RPL39A (Large ribosomal subunit protein eL39z/eL39x) in Arabidopsis thaliana

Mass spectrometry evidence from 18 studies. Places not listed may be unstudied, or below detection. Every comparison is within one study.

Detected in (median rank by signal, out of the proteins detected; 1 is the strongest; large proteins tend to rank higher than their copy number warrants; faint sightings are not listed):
* embryo | rank 400 of 1900 (1 study)
* root | rank 1300 of 6200 (2 studies, 1200 to 1500)
* seedling | rank 1500 of 4900 (5 studies, 640 to 4200)
* seed | rank 1900 of 7800 (1 study)
* mature pollen | rank 2500 of 3700 (1 study)
* whole plant | rank 2900 of 4900 (3 studies, 2400 to 5000)

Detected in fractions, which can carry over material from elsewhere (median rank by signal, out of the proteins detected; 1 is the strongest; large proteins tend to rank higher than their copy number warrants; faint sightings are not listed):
* root, plasma membrane | rank 540 of 4800 (1 study)
* seed, monosomes | rank 900 of 6300 (1 study)

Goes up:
* lon1-1 mutant vs wild type Col-0 [8-day-old dark-grown seedlings of Arabidopsis thaliana]: 3.5× (n=3)
* carbon starvation vs control with carbon, in atg5 knockout [Arabidopsis thaliana plants]: 2.1× (n=4)
* carbon starvation vs control with carbon, in atg7 knockout [Arabidopsis thaliana plants]: 2.4× (n=4)
* carbon starvation vs control with carbon, in atg8 nine-gene mutant [Arabidopsis thaliana plants]: 3× (n=4)

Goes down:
* cold (5 °C, 7 days) at low light vs 20 °C at standard light, both with dexamethasone [leaves of hydroponically grown Arabidopsis thaliana plants carrying dexamethasone-inducible Agrobacterium ipt (DEX:IPT)]: 4×
* cold (5 °C, 7 days) in the dark vs 20 °C at standard light, both with dexamethasone [leaves of hydroponically grown Arabidopsis thaliana plants carrying dexamethasone-inducible Agrobacterium ipt (DEX:IPT)]: 3.1×

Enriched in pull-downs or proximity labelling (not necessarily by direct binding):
* SPL-GFP anti-GFP pull-down vs input [anti-GFP pull-downs from nuclear extracts of induced inflorescences of Arabidopsis thaliana pSPL:SPL-GFP pAP1:AP1-GR ap1 cal plants at 9 days after induction vs nuclear extracts of induced inflorescences of Arabidopsis thaliana pSPL:SPL-GFP pAP1:AP1-GR ap1 cal plants at 9 days after induction]: 4.5× (n=4)
* UV crosslinked vs non-crosslinked oligo(dT) capture [oligo(dT) RNA interactome capture pull-downs from leaves of mature Arabidopsis thaliana Col-0 plants]: 90× (n=4)